## Caenorhabditis elegans Nucleosome Assembly Protein (nap-1)

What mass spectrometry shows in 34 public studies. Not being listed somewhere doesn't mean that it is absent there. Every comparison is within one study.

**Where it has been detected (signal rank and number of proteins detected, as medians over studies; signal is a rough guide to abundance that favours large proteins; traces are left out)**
- embryo — rank 70 of 1900 (1 study)
- whole organism — rank 100 of 3800 (7 studies, 66 to 280)
- gonad — rank 120 of 2500 (1 study)
- larva — rank 140 of 3300 (1 study)
- whole animal — rank 190 of 4300 (5 studies, 71 to 360)
- intestine — rank 130 of 2100 (1 study)
- whole body — rank 140 of 1800 (9 studies, middle half 120 to 160)
- dauer larva — rank 180 of 3100 (1 study)
- L4 larva — rank 170 of 1700 (1 study)
- whole worm — rank 170 of 1400 (1 study)
- young adult — rank 250 of 3000 (4 studies, 180 to 590)
- adult worm — rank 210 of 2100 (1 study)
- germline — rank 130 of 720 (1 study)
- whole body (Caenorhabditis elegans with Salmonella enterica) — rank 150 of 320 (1 study)

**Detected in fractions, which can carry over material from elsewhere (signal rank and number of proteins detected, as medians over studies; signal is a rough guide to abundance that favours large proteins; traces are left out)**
- whole-animal lysate, soluble fraction — rank 100 of 4000 (1 study)
- whole animal, insoluble fraction — rank 290 of 3900 (1 study)
- whole animal, polysomes — rank 280 of 2900 (1 study)
- whole-animal lysate, insoluble fraction — rank 720 of 2700 (1 study)

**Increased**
- insoluble fraction of lysate from non-synchronized hsp-17 deletion Caenorhabditis elegans heated at 37 °C; added Sip1 vs no added chaperone: 1.8-fold (n=4)
- whole adult Caenorhabditis elegans worms fed E. coli HT115; ncl-1 RNAi vs control RNAi at adult day 2: 1.7-fold (n=5)
- whole adult Caenorhabditis elegans worms fed E. coli HT115; ncl-1 RNAi vs control RNAi at adult day 6: 1.9-fold (n=5)
- whole adult Caenorhabditis elegans worms fed E. coli HT115; ncl-1 RNAi vs control RNAi at adult day 12: 1.8-fold (n=5)

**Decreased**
- insoluble protein aggregates from Caenorhabditis elegans; day 6 vs day 0, wild type: 2.7-fold (n=3)

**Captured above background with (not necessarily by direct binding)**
- streptavidin pull-downs from L4-stage Caenorhabditis elegans worms grown on OP50 with biotin at 25 C; MSTR-1::TurboID pull-down vs wild-type N2 (no TurboID): quantified only in MSTR-1 TurboID (n=3)